## PC O-37:0

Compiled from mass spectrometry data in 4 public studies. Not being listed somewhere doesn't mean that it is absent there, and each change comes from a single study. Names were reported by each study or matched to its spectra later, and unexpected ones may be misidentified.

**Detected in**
  22Rv1 cells (Homo sapiens) | 1 study
  MIA PaCa-2 cells (Homo sapiens) | 1 study
  small intestine (Mus musculus) | 1 study
  cerebral cortex (Mus musculus) | 1 study